## TG 18:1_18:2_18:3

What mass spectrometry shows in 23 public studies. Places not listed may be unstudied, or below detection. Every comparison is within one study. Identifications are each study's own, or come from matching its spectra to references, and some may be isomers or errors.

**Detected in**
• liver (Mus musculus)  5 studies
• blood plasma (Homo sapiens)  2 studies
• blood plasma (Mus musculus)  2 studies
• basal ganglia (Mus musculus)  2 studies
• cerebellum (Mus musculus)  2 studies
• cerebral cortex (Mus musculus)  2 studies
• hippocampus (Mus musculus)  2 studies
• hypothalamus (Mus musculus)  2 studies
• medulla (Mus musculus)  2 studies
• midbrain (Mus musculus)  2 studies
• olfactory bulb (Mus musculus)  2 studies
• pons (Mus musculus)  2 studies
• thalamus (Mus musculus)  2 studies
• aerial parts (Arabidopsis thaliana)  1 study
• skeletal muscle (Danio rerio)  1 study
• whole body (Haemonchus contortus)  1 study
• dedifferentiated liposarcoma cells (Homo sapiens)  1 study
• jejunum lumen (Homo sapiens)  1 study
• bone (Homo sapiens)  1 study
• blood (Homo sapiens)  1 study
• white adipose tissue (Homo sapiens)  1 study
• adrenal gland (Mus musculus)  1 study
• brain (Mus musculus)  1 study
• brown adipose tissue (Mus musculus)  1 study
• ear skin (Mus musculus)  1 study
• eye (Mus musculus)  1 study
• feces (Mus musculus)  1 study
• kidney (Mus musculus)  1 study
• skeletal muscle (Mus musculus)  1 study
• small intestine (Mus musculus)  1 study
• testis (Mus musculus)  1 study
• white adipose tissue (Mus musculus)  1 study
• blood serum (Mus musculus)  1 study
• lung (Mus musculus)  1 study
• lung (Mus musculus with Mycobacterium tuberculosis)  1 study
• adipose tissue (Mus musculus)  1 study
• inguinal adipose tissue (Mus musculus)  1 study
• perigonadal adipose tissue (Mus musculus)  1 study
• liver tumor (Mus musculus)  1 study
• bone marrow-derived macrophages (Mus musculus)  1 study
• perigonadal white adipose tissue (Mus musculus)  1 study
• aerial parts (Oryza sativa)  1 study
• blood plasma (Rattus norvegicus)  1 study
• aerial parts (Solanum melongena)  1 study

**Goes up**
• blood plasma of adult human donors | diabetic kidney disease vs healthy control | 1.7× (n=15)
• bone marrow-derived macrophages from mice | LPS plus IFNγ vs untreated | 11× (n=4)
• perigonadal white adipose tissue of adult mice | adipocyte-specific HSL knockout vs control | 2× (n=4)

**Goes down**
• blood plasma of rats fed a high-fat diet vs blood plasma of rats fed a low-fat control diet | high-fat diet vs low-fat control diet, before meal | 1.6× (n=10)
• lung of adult female BALB/c mice | 12 weeks after Mycobacterium tuberculosis infection vs uninfected | 2.2× (n=5)